Fumarylacetoacetase (Fah), Rattus norvegicus [P25093]

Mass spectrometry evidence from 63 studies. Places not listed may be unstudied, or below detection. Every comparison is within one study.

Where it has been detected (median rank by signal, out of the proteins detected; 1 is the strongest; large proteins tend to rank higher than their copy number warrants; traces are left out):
liver [#74 of 3000 (14 studies, middle half 50 to 92)]
primary hepatocytes [#77 of 2200 (1 study)]
kidney [#210 of 4000 (6 studies, 140 to 260)]
kidney tubules [#390 of 5900 (1 study)]
NR8383 cells [#790 of 6000 (1 study)]
spinal cord [#880 of 5500 (4 studies, 580 to 1700)]
trigeminal ganglion [#860 of 4800 (1 study)]
urine [#550 of 1900 (1 study)]
brain [#1000 of 3100 (8 studies, middle half 920 to 1400)]
glomerulus [#1500 of 6200 (1 study)]
neocortex [#1100 of 3300 (1 study)]
spinal dorsal horn [#820 of 1700 (1 study)]
PC12 cells [#1300 of 3900 (1 study)]
visual cortex [#890 of 1900 (1 study)]
medial prefrontal cortex [#1400 of 4500 (1 study)]
hippocampus [#1300 of 4000 (9 studies, middle half 800 to 1700)]
submandibular gland [#1500 of 4700 (1 study)]
Sertoli cells [#1600 of 4400 (1 study)]
lung [#1800 of 5100 (3 studies, 1500 to 1900)]
skeletal muscle [#1300 of 2600 (2 studies, 460 to 2200)]
frontal cortex [#2000 of 5800 (2 studies, 1400 to 2700)]
spleen [#1500 of 2600 (1 study)]
prostate [#1800 of 3900 (1 study)]
testis [#1700 of 3100 (3 studies, 1600 to 2700)]
medial amygdala [#2000 of 4500 (1 study)]
nucleus accumbens [#2400 of 5900 (2 studies, 2200 to 2500)]
ovary [#1500 of 2400 (1 study)]
lateral septum [#2000 of 3800 (1 study)]
cerebellar white matter [#2300 of 4900 (1 study)]
heart [#2300 of 4200 (2 studies, 230 to 4400)]
cerebral cortex [#2200 of 3900 (1 study)]
INS-1E cells [#3600 of 10000 (1 study)]
bone marrow mesenchymal stromal cells [#3200 of 7300 (1 study)]
right atrium [#3500 of 5700 (1 study)]
right ventricle [#3400 of 5300 (1 study)]
left atrium [#3600 of 5600 (1 study)]
neurointermediate lobe of pituitary [#4200 of 7400 (2 studies, 4000 to 4400)]
heart primordium [#4200 of 7200 (1 study)]
cerebellum molecular layer [#3500 of 5100 (1 study)]
primitive heart tube [#4900 of 7100 (1 study)]

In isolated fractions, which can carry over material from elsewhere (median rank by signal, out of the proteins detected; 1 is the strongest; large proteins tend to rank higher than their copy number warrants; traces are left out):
primary hepatocytes, culture medium [#29 of 720 (1 study)]
juxtamedullary renal cortex, depleted of abundant proteins [#43 of 1500 (1 study)]
outer renal cortex, depleted of abundant proteins [#54 of 1500 (1 study)]
liver, microsomes [#210 of 5400 (1 study)]
INS-1E cells, cytoplasm [#1700 of 6800 (1 study)]

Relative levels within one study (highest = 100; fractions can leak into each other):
liver 100, heart 49, kidney 42, skeletal muscle 11, down to spleen 2
kidney 100, lung 4, skeletal muscle 3, testis 2
liver 100, kidney 41, brain 9, testis 5
fractions of INS-1E cells: cytoplasm 100, whole 30

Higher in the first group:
neonatal rat ventricular myocytes in culture; Tbx18 transduction vs GFP transduction: 1.5x (n=5)
rat primary oligodendrocyte precursor cells differentiated into oligodendrocytes in culture for 72 h after siRNA electroporation; Fbxw7 siRNA knockdown vs non-targeting control siRNA: 1.4x (n=5)

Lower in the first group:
angiotumoroids of primary rat breast tumor cells co-cultured with adipose-derived microvascular fragments in low-attachment culture vs spheroids of rat adipose-derived microvascular fragments grown in low-attachment culture; angiotumoroid (tumor cells plus microvascular fragments) vs microvascular fragment spheroid: 2x (n=4)
colonic epithelial cells isolated from male Wistar Munich rats; bile acid diet (1% w/w, 10 days) vs control diet: 1.4x (n=5)

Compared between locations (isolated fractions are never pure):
Rattus norvegicus; brain vs liver: 12x lower (n=3)
Rattus norvegicus INS-1E cells; cytoplasm vs total lysate: 2.2x higher (n=3)
Rattus norvegicus INS-1E cells; membrane fraction vs total lysate: quantified only in total (n=3)
Rattus norvegicus INS-1E cells; nucleus vs total lysate: quantified only in total (n=3)
Rattus norvegicus; kidney vs lung: 28x higher (n=8, technical repeats)
Rattus norvegicus; kidney vs liver: 2.5x lower (n=3)
Rattus norvegicus; tubules vs glomeruli, after ex vivo perifusion: 9.4x higher (n=3)
heart tissue of rats; left atrium vs left ventricle: 2.3x higher (n=3)
Rattus norvegicus; liver vs brain: 15x higher (n=8, technical repeats)
Rattus norvegicus; lung vs kidney: 29x lower (n=4)
Rattus norvegicus; leg muscle vs kidney: 37x lower (n=4)
Rattus norvegicus; testis vs liver, both fresh frozen: 95x lower (n=4)
Rattus norvegicus; testis vs kidney: 43x lower (n=4)
Rattus norvegicus; testis vs liver: 18x lower (n=3)